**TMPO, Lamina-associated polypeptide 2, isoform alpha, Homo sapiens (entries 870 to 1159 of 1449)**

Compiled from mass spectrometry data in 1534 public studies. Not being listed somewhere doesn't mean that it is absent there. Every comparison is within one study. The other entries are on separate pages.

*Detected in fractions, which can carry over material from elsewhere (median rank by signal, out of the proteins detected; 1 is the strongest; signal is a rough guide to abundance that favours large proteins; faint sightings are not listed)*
  naive pluripotent stem cells, chromatin: rank 210 of 5600 (1 study)
  Caco-2 cells, membranes: rank 140 of 2600 (1 study)
  Jurkat cells, nucleus: rank 130 of 1900 (1 study)
  PNT2 cells, membranes: rank 160 of 3000 (1 study)
  HEK293 cells, nucleoplasm: rank 180 of 3700 (2 studies, 60 to 300)
  fibroblasts, nucleus: rank 240 of 6600 (1 study)
  HAP1 cells, nucleus: rank 150 of 2400 (1 study)
  K562 cells, NP-40-soluble fraction: rank 230 of 5400 (1 study)
  HL-60 cells, nucleus: rank 120 of 1600 (2 studies, 76 to 170)
  coronary artery endothelial cells, nucleus: rank 110 of 1200 (1 study)
  kidney organoids, cellular fraction: rank 210 of 4100 (1 study)
  stomach, ultrafiltrate below 10 kDa: rank 140 of 1700 (1 study)
  REH cells, nucleus: rank 120 of 1400 (1 study)
  pancreatic cancer cell lines, nucleus: rank 180 of 2800 (1 study)
  fetal cortex cerebroids, soluble ECM fraction: rank 180 of 2800 (1 study)
  fetal cortex cerebroids, cellular CHAPS-soluble fraction: rank 190 of 2700 (1 study)
  glioblastoma cells, mitochondria-associated membranes: rank 340 of 7500 (1 study)
  Jurkat cells, extracellular vesicles: rank 260 of 4600 (1 study)
  breast cancer cell lines, culture medium: rank 150 of 1500 (1 study)
  HCT116 cells, nucleus: rank 240 of 3500 (3 studies, 150 to 270)
  HEK293T cells, SEC61b-positive ER membrane vesicles: rank 170 of 1700 (1 study)
  KG-1a cells, SMA-resistant membranes: rank 230 of 2700 (1 study)
  cerebral cortex, microvessels: rank 340 of 6100 (1 study)
  kidney organoids, extracellular matrix: rank 260 of 3500 (1 study)
  HEK293T cells, REEP5-positive ER membrane vesicles: rank 270 of 3700 (1 study)
  SH-SY5Y cells, extracellular neuromelanin-like granules: rank 200 of 1900 (1 study)
  iPSC-derived cardiac fibroblast matrix, decellularized extracellular matrix: rank 370 of 5700 (1 study)
  HD-MB03 cells, nucleus: rank 230 of 2200 (1 study)
  pancreatic cancer cell lines, cell surface: rank 290 of 3600 (1 study)
  MDA-MB-231 cells, mitochondria: rank 230 of 2100 (1 study)
  brain microvessels, microvessels: rank 200 of 1600 (1 study)
  keratinocytes, integrin adhesion complexes: rank 190 of 1500 (1 study)
  U2OS cells, chromatin: rank 320 of 3600 (2 studies, 120 to 530)
  T47D cells, mitochondria: rank 250 of 2100 (1 study)
  A549 cells, nucleus: rank 220 of 1500 (1 study)
  HEK293 cells, Sarkosyl-soluble fraction: rank 340 of 3300 (1 study)
  NCCIT cells, membranes: rank 340 of 3400 (1 study)
  HEK293T cells, lysosomes: rank 310 of 2700 (1 study)
  MCF7 cells, nucleus: rank 190 of 980 (1 study)
  U2OS cells, nucleus: rank 300 of 2300 (2 studies, 290 to 300)
  PC-3 cells, membranes: rank 420 of 4600 (1 study)
  Huh7 cells, polysomes (Homo sapiens with Poliovirus): rank 200 of 990 (1 study)
  HCT116 cells, nucleoli: rank 200 of 970 (1 study)
  HEK293 cells, nucleus: rank 250 of 1200 (1 study)
  B-ALL cell lines, cell surface: rank 200 of 750 (1 study)
  Caco-2 cells, culture medium: rank 320 of 2000 (1 study)
  RPE1 cells, chromatin: rank 490 of 4600 (1 study)
  SH-SY5Y cells, cell surface: rank 350 of 2300 (1 study)
  RPE1 cells, DNA-protein cross-links: rank 340 of 2200 (1 study)
  HAP1 cells, mitochondria: rank 400 of 2700 (1 study)
  IMR-90 cells, insoluble fraction: rank 660 of 7300 (1 study)
  RPMI 8226 cells, cell surface: rank 410 of 2600 (2 studies, 290 to 530)
  Huh7 cells, polysomes: rank 260 of 990 (1 study)
  HEK293 cells, soluble fraction: rank 540 of 4300 (1 study)
  circulating angiogenic cells, culture medium: rank 280 of 1100 (1 study)
  HEK293 cells, culture medium: rank 420 of 2500 (1 study)
  brain microvascular endothelial cells, extracellular vesicles: rank 450 of 2900 (1 study)
  HCT116 cells, membranes: rank 470 of 3100 (2 studies, 69 to 870)
  HL-60 cells, SMA-resistant membranes: rank 320 of 1400 (1 study)
  fibroblasts, mitochondria: rank 420 of 2300 (1 study)
  retina, RIPA buffer extract: rank 590 of 4600 (1 study)
  SUP-B15 cells, cell surface: rank 430 of 2300 (1 study)
  rhabdomyosarcoma cells, membranes: rank 590 of 4500 (1 study)
  virions (Zaire ebolavirus with Homo sapiens): rank 510 of 3300 (1 study)
  NCI-H358 cells in decellularized lung scaffold, extracellular matrix extract (Homo sapiens with Rattus norvegicus): rank 480 of 3000 (1 study)
  pancreatic ductal adenocarcinoma cells, secretome: rank 500 of 3100 (1 study)
  Ewing sarcoma xenograft tumors, plasma membrane (Homo sapiens with Mus musculus): rank 390 of 1800 (1 study)
  HEK293F cells, cytoplasm: rank 690 of 5700 (1 study)
  KU812 cells, RNA-binding proteome: rank 340 of 1400 (1 study)
  breast cancer bone metastatic cells, Dact1 condensates: rank 300 of 1100 (1 study)
  aorta, heparin cation exchange peak: rank 400 of 1900 (1 study)
  ARH-77 cells, cell surface: rank 470 of 2500 (1 study)
  NCI-H358 tumoroids, extracellular matrix extract: rank 470 of 2500 (1 study)
  RPE-1 cells, cell-derived extracellular matrix: rank 330 of 1200 (1 study)
  3D bone model, culture medium: rank 460 of 2300 (1 study)
  H1299 cells, nuclear inclusions: rank 570 of 3300 (1 study)
  NGP cells, plasma membrane: rank 740 of 5500 (1 study)
  OMM2.5 cells, extracellular vesicles: rank 410 of 1600 (1 study)
  SiHa cells, cytoplasm: rank 470 of 2200 (1 study)
  iPSC-derived cardiomyocytes, culture medium: rank 400 of 1500 (1 study)
  REH cells, cell surface: rank 500 of 2300 (1 study)
  SEM cells, cell surface: rank 510 of 2400 (1 study)
  MDA-MB-231 cells, culture medium: rank 510 of 2300 (2 studies, 460 to 560)
  Huh7 cells, cytoplasm: rank 800 of 5700 (1 study)
  MIA PaCa-2 cells, membranes: rank 510 of 2300 (1 study)
  HEK293 cells, mitochondria: rank 620 of 3400 (5 studies, 330 to 880)
  glioblastoma cells, culture medium: rank 520 of 2300 (2 studies, 350 to 690)
  HEK293T cells, mitochondria: rank 560 of 2700 (1 study)
  16HBE14o- cells, microvesicles: rank 660 of 3800 (1 study)
  Jurkat cells, SMA-resistant membranes: rank 420 of 1500 (1 study)
  AMO-1 cells, cell surface: rank 610 of 3000 (2 studies, 510 to 710)
  A549 cells, late endosomes (Homo sapiens with Influenza A virus): rank 960 of 7200 (1 study)
  PANC-1 cells, culture medium: rank 600 of 2800 (1 study)
  NB-EBC1 cells, plasma membrane: rank 800 of 5000 (1 study)
  pancreatic cancer cell lines, culture medium: rank 480 of 1800 (1 study)
  SH-SY5Y cells, plasma membrane: rank 780 of 4600 (1 study)
  HEK293T cells, extracellular vesicles: rank 660 of 3400 (2 studies, 660 to 670)
  RS4;11 cells, cell surface: rank 590 of 2600 (1 study)
  MIA PaCa-2 cells, culture medium: rank 590 of 2600 (2 studies, 480 to 690)
  HS-5 cells, culture medium: rank 510 of 1900 (1 study)
  induced pluripotent stem cells, culture medium: rank 470 of 1600 (1 study)
  COLO 205 cells, culture medium: rank 560 of 2200 (1 study)
  HEK293T cells, microsomes: rank 950 of 6400 (1 study)
  T128 cells, cell surface: rank 630 of 2800 (1 study)
  HNSCC cell lines, culture medium: rank 660 of 3000 (1 study)
  BEL-1 cells, cell surface: rank 590 of 2300 (1 study)
  KOPN-8 cells, cell surface: rank 580 of 2100 (1 study)
  HCT116 cells, culture medium: rank 620 of 2500 (1 study)
  BV-173 cells, cell surface: rank 640 of 2500 (1 study)
  K562 cells, lysosomes: rank 780 of 3700 (1 study)
  KM12L4a cells, culture medium: rank 670 of 2700 (1 study)
  hippocampus, RIPA buffer extract: rank 840 of 4200 (1 study)
  MDA-MB-468 cells, culture medium: rank 660 of 2400 (1 study)
  KE-37 cells, centrosomes: rank 740 of 3000 (1 study)
  IMR-5 cells, plasma membrane: rank 900 of 4500 (1 study)
  neuroblastoma xenograft, plasma membrane: rank 880 of 4300 (1 study)
  colorectal cancer organoids, culture medium: rank 820 of 3700 (1 study)
  TOM-1 cells, cell surface: rank 650 of 2300 (1 study)
  engineered vascular tissue, soluble extract: rank 1200 of 8100 (1 study)
  HBEC34-KT cells, culture medium: rank 990 of 5000 (1 study)
  Kelly cells, plasma membrane: rank 820 of 3400 (1 study)
  HEK293 cells, polysome fractions 11-20: rank 680 of 2300 (1 study)
  LS1034 cells, culture medium: rank 1100 of 5700 (1 study)
  engineered vascular tissue, ECM-enriched extract (guanidine): rank 1300 of 7800 (1 study)
  A549 cells, early endosomes (Homo sapiens with Influenza A virus): rank 1200 of 7400 (1 study)
  EBV B lymphoblastoid cells, cell surface: rank 760 of 2700 (1 study)
  retina, lysis buffer extract: rank 980 of 4400 (1 study)
  P493-6 cells, membranes: rank 780 of 2700 (1 study)
  L363 cells, cell surface: rank 830 of 3000 (1 study)
  HEK293 cells, chromatin: rank 1100 of 4500 (1 study)
  liver, low-speed pellet: rank 980 of 3600 (1 study)
  SK-N-BE(2)-C cells, plasma membrane: rank 1200 of 4900 (1 study)
  SW480 cells, culture medium: rank 1200 of 5100 (1 study)
  LAPC-4 cells, extracellular vesicles: rank 1300 of 5600 (1 study)
  IMR-90 cells, soluble fraction: rank 1500 of 7100 (1 study)
  foreskin fibroblasts, cytoplasm: rank 1400 of 5900 (1 study)
  SK-N-AS cells, plasma membrane: rank 1200 of 4400 (1 study)
  MDA-MB-231 cells, cytosol: rank 1200 of 4200 (1 study)
  NBL-S cells, plasma membrane: rank 1400 of 4800 (1 study)
  fibroblasts, organelles: rank 2000 of 6700 (1 study)

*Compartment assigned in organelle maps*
  nucleus: NCI-H1568 cells, NCI-H1975 cells, NCI-H2009 cells, NCI-H727 cells, liver, iNeurons, HCT116 cells
  chromatin: U2OS cells, THP-1 cells, A549 cells

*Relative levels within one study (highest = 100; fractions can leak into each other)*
  bone cancer cell lines 100, haematopoietic and lymphoid cancer cell lines 94, urinary tract cancer cells 87, ovary cancer cell lines 78, down to central nervous system cancer cell lines 38
  PC-3 cells 100, RERF-LC-KJ cells 39, ABC-1 cells 29
  MDA-MB-453 cells 100, MDA-MB-231 cells 89, HCC1937 cells 67, SUM185PE cells 64, down to MDA-MB-468 cells 44
  Kupffer cells 100, liver sinusoidal endothelial cells 27, hepatocytes 26, hepatic stellate cells 12
  embryoid bodies 100, induced pluripotent stem cells 75, foreskin fibroblasts 57
  ACHN cells 100, Caki-1 cells 88, Caki-2 cells 72, A-498 cells 47, down to ECRF24 cells 41
  NB4 cells 100, ML-2 cells 92, RS4;11 cells 87, SIG-M5 cells 87, down to MM1 cells 14
  RPMI-7951 cells 100, SH-4 cells 76, A375 cells 62, SK-MEL-1 cells 51, down to G-361 cells 32
  COR-L24 cells 100, KYSE-270 cells 89, SU.86.86 cells 87, TT cells 38
  2102Ep cells 100, embryonic stem cells 86, foreskin fibroblasts 23
  medial ganglionic eminence 100, lateral ganglionic eminence 88, dorsal subventricular zone 71, cerebellar cortex 40, down to spinal cord 11
  induced pluripotent stem cells 100, HUVEC 28, iPSC-derived endothelial cells 17
  fractions of trophectoderm stem cells: whole 100, nanovesicles 38
  stromal vascular fraction 100, white adipose tissue 61, adipocytes 10
  HCT116 cells 100, RPE1 cells 84, HEK293T cells 66, U2OS cells 49
  HLE cells 100, HuH-1 cells 100, PH5CH hepatocytes 95, Hep3B cells 93, down to HepG2 cells 40
  BLM cells 100, LPS141 cells 92, Jurkat cells 87, K562 cells 86, down to NCI-H1975 cells 38
  HPAC cells 100, AsPC-1 cells 83, Panc 10.05 cells 62, MIA PaCa-2 cells 36, down to PANC-1 cells 20
  A549 cells 100, Jurkat cells 60, K562 cells 58, HEK293 cells 56, down to HepG2 cells 13
  PH5CH-LTm cells 100, HuH-1 cells 95, HLE cells 95, PH5CM-LTb1 cells 95, down to HepG2 cells 38
  PANC-1 cells 100, PANC-1 and stellate cell co-culture 77
  JHOC-5 cells 100, IGROV1 cells 98, NIH:OVCAR-3 cells 92, ES-2 cells 81, down to OVSAHO cells 44
  gastric tumor tissue immune cells 100, gastric tumor stroma 36, gastric tumor tissue 15
  fractions of neural stem cells: nucleus 100, whole 35, cytosol 19
  MDA-MB-231 cells mitochondria 100, T47D cells mitochondria 95, MCF-12F cells mitochondria 9
  fractions of HEK293T cells: REEP5-positive ER membrane vesicles 100, microsomes 20, whole 13
  fractions of MDA-MB-231 cells: large extracellular vesicles 100, small extracellular vesicles 38, blebbisomes 16, motile vesicles 9

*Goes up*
  primary human brain astrocytes cultured from healthy cortical tissue; SARS-CoV-2 infection vs mock: 1.5-fold (n=3)
  primary human brain astrocytes cultured from healthy cortical tissue; HIV-1 and SARS-CoV-2 co-infection vs mock: 2.1-fold (n=3)
  chromatin fraction of human BLaER1 cells; ML-792 (SUMOi) vs DMSO, 24 h after induction: 1.6-fold (n=3)
  human C3A hepatocellular carcinoma cells; 3D culture vs 2D culture: 1.9-fold (n=3)
  human cerebral organoids derived from stem cells; day 25 vs day 0 of differentiation: 1.5-fold (n=4)
  human cerebral organoids derived from stem cells; day 43 vs day 0 of differentiation: 1.6-fold (n=4)
  colorectal adenocarcinoma tissue of colorectal cancer patients vs colonic mucosa of colorectal cancer patients; colorectal adenocarcinoma vs matched benign colonic mucosa: 1.9-fold (n=15)
  embryoid bodies differentiated from human hi12 iPSCs vs human hi12 induced pluripotent stem cells; embryoid bodies vs iPSCs: 1.3-fold (n=3)
  FACS-sorted erythroid cells from in vitro differentiation of human CD34+ hematopoietic stem and progenitor cells; polychromatophilic stage vs late basophilic stage: 1.6-fold (n=4)
  human hematopoietic stem cells cultured ex vivo; day 11 vs day 7 of culture: 2.4-fold (n=4)
  hepatic progenitor cells (day 9 of differentiation) derived from human embryonic stem cells; HNF4A DNA-binding domain deletion vs wild type, at day 9: 2.6-fold (n=4)
  hepatic progenitor cells (day 9 of differentiation) derived from human embryonic stem cells; HNF4A SUMO consensus motif mutant (K365R, D367A) vs wild type, at day 9: 1.7-fold (n=4)
  human HFF-1 foreskin fibroblasts; HCMV infection (72 h) vs mock, in ZAP knockout cells: 1.6-fold (n=4)
  polysomes isolated from human Huh7 cells; poliovirus (3 h) vs mock: 1.8-fold (n=3)
  polysomes isolated from human Huh7 cells; poliovirus (4 h) vs mock: 1.9-fold (n=3)
  H9 human embryonic stem cells differentiating into induced neurons by NGN2 induction; day 2 vs day 0 of neuronal differentiation: 1.3-fold (n=2)
  human induced pluripotent stem cells 201B7 vs human dermal fibroblasts HDF1388 in culture; iPSC 201B7 vs parental dermal fibroblasts: 2-fold (n=3)
  small extracellular vesicles from the supernatant of human iPSC-derived astrocytes; JC polyomavirus infection (day 14) vs mock infection: quantified only in JCPyV D14 (n=4)
  small extracellular vesicles from the supernatant of human iPSC-derived astrocytes; JC polyomavirus infection (day 21) vs mock infection: quantified only in JCPyV D21 (n=4)
  small extracellular vesicles from the supernatant of human iPSC-derived astrocytes; JC polyomavirus infection (day 28) vs mock infection: quantified only in JCPyV D28 (n=4)
  human NGN3-inducible iPSC-derived neurons (NGN3m line) differentiated in culture; day 3 vs day 0 of doxycycline-induced NGN3 differentiation: 1.5-fold (n=3)
  human Ff-I01 iPSCs differentiated into hepatocyte-like cells in 2D culture; day 7 of differentiation vs day 0 iPSCs: 1.9-fold (n=3)
  human Ff-I01 iPSCs differentiated into hepatocyte-like cells in 2D culture; day 9 of differentiation vs day 0 iPSCs: 1.6-fold (n=3)
  human Ff-I01 iPSCs differentiated into hepatocyte-like cells in 2D culture; day 11 of differentiation vs day 0 iPSCs: 1.6-fold (n=3)
  human K562 cells; 10-fold excess cysteine vs complete medium (24 h): 1.5-fold (n=4)
  adjacent non-tumour kidney tissue from patients with chromophobe renal cell carcinoma; chromophobe renal cell carcinoma tumour vs adjacent healthy kidney tissue: 1.5-fold (n=10)
  liver tissue from patients with hepatocellular carcinoma; hepatocellular carcinoma tumor vs adjacent non-tumor tissue: 1.6-fold (n=124)
  liver tissue of hepatocellular carcinoma patients; hepatocellular carcinoma tumor vs matched adjacent non-tumor tissue: 1.9-fold (n=8)
  formalin-fixed paraffin-embedded liver tissue from patients with hepatocellular carcinoma; lymphocyte-rich hepatocellular carcinoma vs adjacent normal tissue: 2.3-fold (n=13)
  immune cell-depleted cell pellets (tumor, hepatocyte and stromal cells) from liver tissue of patients with hepatocellular carcinoma; hepatocellular carcinoma tumor vs adjacent non-tumorous liver: 2.1-fold (n=29)
  RIPA-soluble protein fraction of human liver tissue; alcohol-related cirrhosis vs healthy liver: 1.7-fold (n=11)
  early-stage non-small cell lung cancer tumours; large cell neuroendocrine carcinoma vs adenocarcinoma: 1.3-fold (n=10)
  human MDA-MB-231 breast cancer cells vs human MCF-10A breast epithelial cells; MDA-MB-231 triple-negative breast cancer cells vs non-tumorigenic MCF-10A cells: 1.6-fold (n=9)
  mitochondria isolated from COX4I1-knockout human MOLM-13 leukemia cells; wild-type COX4I1 cDNA vs empty vector: 1.5-fold (n=3)
  monocyte-derived myeloid cells from healthy human blood donors; CAF-induced MDSC vs immature dendritic cells: 1.7-fold (n=3)
  neural progenitor cells differentiated from human induced pluripotent stem cells vs human induced pluripotent stem cells; neural progenitor cells vs pluripotent stem cells: 1.8-fold (n=6)
  formalin-fixed paraffin-embedded pancreas tissue from people; pancreatoblastoma vs normal: 2.1-fold (n=9)
  human PaTu-8988T pancreatic cancer cells; 5 uM brequinar (24 h) vs DMSO: 1.4-fold (n=3)
  human induced pluripotent stem cell-derived retinal pigment epithelium monolayers; 48 h after enzymatic dissociation vs undissociated monolayer: 1.3-fold (n=3)
  in vitro differentiated human SGBS adipocytes; 10 µM TBBPA vs DMSO (8 days): 1.7-fold (n=4)
  formalin-fixed paraffin-embedded soft tissue sarcoma tumours from patients; synovial sarcoma vs undifferentiated pleomorphic sarcoma: 1.7-fold (n=8)
  human pluripotent stem cells differentiating into cerebral organoids; 8 days vs 0 min of differentiation: 1.3-fold (n=4)
  formalin-fixed paraffin-embedded testis biopsies from men with azoospermia; Sertoli cell only syndrome vs obstructive azoospermia with normal spermatogenesis: 2.3-fold (n=9)
  culture supernatant of human U937 cells; TNF plus Smac mimetic plus IDN-6556 (3 h) vs untreated: 2.2-fold (n=4)
  culture supernatant of human U937 cells; TNF plus Smac mimetic plus IDN-6556 (7 h) vs untreated: 1.8-fold (n=4)

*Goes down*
  human 1BR3-hTERT immortalized fibroblasts; 6 Gy irradiation (48 h) vs untreated, in PBRM1 knockout cells: 1.8-fold (n=2)
  human A549 lung carcinoma cells (lysate); actinomycin D + nutlin-3a vs untreated: 3.1-fold (n=3)
  human A549 lung carcinoma cells; cisplatin vs dimethylformamide vehicle: 1.8-fold (n=5)
  human A549 lung carcinoma cells; 4 Gy ionizing radiation vs unirradiated, both PRDX6 knockdown: 1.6-fold (n=3)
  primary B cells isolated from human peripheral blood and cultured; EBV infection (2 days) vs uninfected: 1.4-fold (n=3)
  human bone marrow-derived mesenchymal stromal cells expanded in culture; adipogenic differentiation (14 days) vs undifferentiated: 1.8-fold (n=5)
  primary chronic lymphocytic leukemia B cells from peripheral blood of patients, cultured ex vivo; 96 h after BCR stimulation vs before stimulation: 1.6-fold (n=6)
  cortical neurons differentiated from human induced pluripotent stem cells vs neural progenitor cells differentiated from human induced pluripotent stem cells; neurons vs neural progenitor cells: 1.6-fold (n=6)
  10-week cortical organoids differentiated from human induced pluripotent stem cells vs human induced pluripotent stem cells (UCLiOO017-A-1 line); cortical organoids (IDMA medium) vs undifferentiated iPSCs: 3-fold (n=3)
  10-week cortical organoids differentiated from human induced pluripotent stem cells vs human induced pluripotent stem cells (UCLiOO017-A-1 line); cortical organoids (BrainPhys medium) vs undifferentiated iPSCs: 7.5-fold (n=3)
  normal human dermal fibroblasts cultured in vitro; conversion into adipocyte-like cells vs non-converted fibroblasts: 2-fold (n=6)
  human neural stem cells differentiated in culture for 14 days vs human neural stem cells in culture; 14 days of differentiation (PBS) vs undifferentiated: 1.7-fold (n=3)
  human neocortex-derived neuroepithelial stem cell cultures; 120 days of differentiation vs undifferentiated stem cells: 3.4-fold (n=2)
  adipocytes differentiated in culture from stromal vascular fraction cells of human subcutaneous adipose tissue; rosiglitazone vs solvent control: 3-fold (n=7)
  pan-cytokeratin-positive keratinocytes laser-microdissected from FFPE skin biopsies of people; toxic epidermal necrolysis vs healthy skin: 1.5-fold (n=5)
  patient-derived GNS166 glioma stem cells cultured as adherent neural stem cell cultures; 5 µM FRB44 vs untreated: 1.7-fold (n=4)
  patient-derived GNS166 glioma stem cells cultured as adherent neural stem cell cultures; 5 µM FRB56 vs untreated: 1.8-fold (n=4)
  human GSC456 glioblastoma stem cells; YRDC knockdown vs control knockdown, both in high threonine medium: 1.5-fold (n=4)
  human H1688 small cell lung cancer cells stably expressing ZsGreen; ADAM12S overexpression vs ZsGreen control: 1.7-fold (n=3)
  human HCC827 lung adenocarcinoma cells; gefitinib-resistant HCC827/GR vs parental HCC827: 1.9-fold (n=3)
  human HCT116 colorectal cancer cells; BRG1 knockout after 8 months vs early time point: 1.5-fold (n=2)
  urea-soluble insoluble fraction of human HEK293 cells transfected with huntingtin exon 1 constructs; Httex1 72Q-GFP vs GFP alone: 1.7-fold (n=3)
  mitochondria isolated from human HEK293 cells; GTPBP8 knockout vs wild type: 2-fold (n=3)
  human HEK293 cells; MFN2-FLAG re-expression vs MFN2 knockout: 1.6-fold (n=5)
  human HEK293T cells; CerS6-Flag transfection vs empty vector: 1.5-fold (n=4)
  human HEK293T cells; MG132 vs DMSO in cysteine-free medium: 1.7-fold (n=4)
  lysosomes purified from human HEK293T cells; LYSET knockout vs wild type: 1.7-fold (n=3)
  human induced pluripotent stem cells undergoing hepatogenic differentiation; day 12 of hepatogenic differentiation vs day 0 undifferentiated: 3.4-fold (n=4)
  human induced pluripotent stem cells undergoing hepatogenic differentiation; day 12 of HC3X differentiation vs day 0 undifferentiated: 4.3-fold (n=4)
  human induced pluripotent stem cells undergoing hepatogenic differentiation; day 20 of HC3X differentiation vs day 0 undifferentiated: 3.3-fold (n=4)
  human Hs578T breast cancer cells; CD44 siRNA knockdown vs control: 1.3-fold (n=3)
  human HT-1080 fibrosarcoma cells; miR-940 overexpression vs control pre-miR transfection: 1.5-fold (n=4)
  human HT29 colorectal cancer cells; PHD2 and GSTP1 double knockout vs control: 1.8-fold (n=3)
  human hTERT RPE-1 retinal pigment epithelial cells; ionizing radiation-induced senescence vs proliferating cells: 8.1-fold (n=4)
  NP-40-insoluble fraction of human IMR90 lung fibroblasts; replicative senescent vs proliferative: 2.1-fold (n=4)
  NP-40-insoluble fraction of human IMR90 lung fibroblasts; replicative senescent vs proliferative, both ATP-supplemented: 2.3-fold (n=4)
  NP-40-soluble fraction of human IMR90 lung fibroblasts; replicative senescent vs proliferative: 2.1-fold (n=4)
  NP-40-soluble fraction of human IMR90 lung fibroblasts; replicative senescent vs proliferative, both ATP-supplemented: 2.1-fold (n=4)
  total lysate of human IMR90 lung fibroblasts; replicative senescent vs proliferative: 2-fold (n=4)
  proliferative early-passage human IMR90 lung fibroblasts; Inflachromene (5 days) vs untreated: 4-fold (n=3)
  proliferative early-passage human IMR90 lung fibroblasts; serum starvation (0.01% FBS, 1 day) vs complete medium: 2-fold (n=3)
  human IMR90 lung fibroblasts; replicative senescence vs proliferative cells: 1.7-fold (n=4)
  human IMR90 lung fibroblasts; replicative senescence vs proliferative: 1.5-fold (n=4)
  induced hepatocytes differentiated from human iPSCs in culture vs human induced pluripotent stem cells; induced hepatocytes vs iPSCs, both control: 1.6-fold (n=5)
  human hiPSC-derived Ngn2-induced neurons vs human hiPSCs; Ngn2-induced neurons (18 days) vs hiPSCs: 2-fold (n=2)
  human iPSC-derived NGN2-induced glial-free excitatory neurons (igNeurons) differentiated from iPSCs; 9 days of differentiation vs undifferentiated iPSCs: 1.6-fold (n=3)
  human iPSC-derived NGN2-induced glial-free excitatory neurons (igNeurons) differentiated from iPSCs; day 40 neurons vs undifferentiated iPSCs: 6.7-fold (n=3)
  human iPSC-derived cells carrying doxycycline-inducible NGN2, cultured feeder-free; day 7 of neuronal induction vs undifferentiated iPSCs: 2.4-fold (n=3)
  human iPSC-derived cells carrying doxycycline-inducible NGN2, cultured feeder-free; day 14 of neuronal induction vs undifferentiated iPSCs: 2.2-fold (n=3)
  decellularized extracellular matrix deposited by iPSC-derived cardiac fibroblasts; pro-fibrotic conditions (no bFGF, higher seeding density) vs control (bFGF): 2.3-fold (n=3)
  human iPSC-derived endothelial cells vs human induced pluripotent stem cells; iPSC-derived endothelial cells (day 21) vs undifferentiated iPSCs: 5.9-fold (n=3)
  human induced pluripotent stem cells differentiated into keratinocytes in culture; day 17 of differentiation vs day 0: 1.8-fold (n=5)
  human KOLF2.1J iPSCs differentiated into neurons in culture; day 14 of neuronal differentiation vs undifferentiated iPSCs: 1.7-fold (n=5)
  human KOLF2.1J iPSCs differentiated into neurons in culture; day 21 of neuronal differentiation vs undifferentiated iPSCs: 2.1-fold (n=5)
  human KOLF2.1J iPSCs differentiated into neurons in culture; day 28 of neuronal differentiation vs undifferentiated iPSCs: 1.8-fold (n=5)
  human iPSC-derived (KOLF2.1J) neurons differentiated for 21 days; HSV-1 (MOI 1, 5 days) vs mock infection: 2.1-fold (n=3)
  human Ff-I01 iPSCs differentiated into hepatocyte-like cells in 2D culture; day 17 of differentiation vs day 0 iPSCs: 1.7-fold (n=2)
  human Ff-I01 iPSCs differentiated into hepatocyte-like cells in 2D culture; day 21 of differentiation vs day 0 iPSCs: 3.1-fold (n=3)
  lysosomes isolated by Lyso-IP from human K562 CRISPRi cells (total lysosomal extract); MYLIP knockdown vs non-targeting control: 1.6-fold (n=3)
  human K562 chronic myeloid leukemia cells and their imatinib-resistant derivative ImR; imatinib-resistant ImR vs parental K562, both drug-free: 1.4-fold (n=4)
  immortalized human KM155C25 skeletal muscle satellite cells; differentiation day 2 (48 h) vs proliferating myoblasts (day -1): 1.5-fold (n=3)
  immortalized human KM155C25 skeletal muscle satellite cells; differentiation day 3 (72 h) vs proliferating myoblasts (day -1): 2-fold (n=3)
  immortalized human KM155C25 skeletal muscle satellite cells; differentiation day 4 (96 h) vs proliferating myoblasts (day -1): 2.2-fold (n=3)
  RIPA-soluble protein fraction of human liver tissue; severe alcohol-related hepatitis vs alcohol-related cirrhosis: 2-fold (n=12)
  human LNCaP cells grown in charcoal-stripped serum medium; 10 nM R1881 vs ethanol vehicle: 2.9-fold (n=3)
  human LUHMES cells differentiated towards neurons in culture; day 15 of differentiation vs day 0, wild type: 1.7-fold (n=3)
  membrane proteins from human lung adenocarcinoma cell lines; CL1-5 cell line vs CL1-0 cell line: 2-fold (n=3)
  airway cells laser-microdissected from human lung tissue sections; fibrotic uninvolved airways vs non-fibrotic control airways: 1.8-fold (n=6)
  airway cells laser-microdissected from human lung tissue sections; fibrotic honeycomb airways vs non-fibrotic control airways: 2.7-fold (n=6)
  monocyte-derived myeloid cells from healthy human blood donors vs monocytes from healthy human blood donors; M1 macrophages vs monocytes: 3.2-fold (n=3)
  monocyte-derived myeloid cells from healthy human blood donors vs monocytes from healthy human blood donors; M2 macrophages vs monocytes: 4.2-fold (n=3)
  human MCF10A cells; TGF-β1 (10 days) vs untreated: 1.4-fold (n=2)
  human MCF7 breast cancer cells; STARD7 shRNA knockdown vs control shRNA: 1.8-fold (n=3)
  human MDA-MB-231 breast cancer cells; palbociclib (7 days) vs DMSO, in serum-containing medium: 4.2-fold (n=2)
  human MDA-MB-231 breast cancer cells; palbociclib (7 days) vs DMSO, serum-free medium for the last 24 h: 3.5-fold (n=3)
  serum-free culture medium of human MDA-MB-231 breast cancer cells; palbociclib (7 days) vs DMSO: 1.7-fold (n=3)